## Transaldolase (tal) in Helicobacter pylori [Q9ZJC5]

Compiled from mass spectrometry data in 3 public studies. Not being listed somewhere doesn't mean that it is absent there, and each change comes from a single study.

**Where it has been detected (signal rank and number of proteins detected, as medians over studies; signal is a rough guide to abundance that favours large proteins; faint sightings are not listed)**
cultured cells; rank 370 of 1100 (3 studies, 280 to 480)

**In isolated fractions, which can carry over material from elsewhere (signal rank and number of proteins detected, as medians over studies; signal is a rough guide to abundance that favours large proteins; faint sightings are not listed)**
cultured cells, shaving supernatant; rank 170 of 800 (1 study)

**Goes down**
shaving supernatant of live Helicobacter pylori strain J99 cells; trypsin shaving vs no trypsin, 10 min, unfixed cells: 1.9x (n=4)
shaving supernatant of live Helicobacter pylori strain J99 cells; trypsin shaving vs no trypsin, 20 min, unfixed cells: 2.5x (n=4)
shaving supernatant of live Helicobacter pylori strain J99 cells; trypsin shaving vs no trypsin, 30 min, unfixed cells: 2.1x (n=4)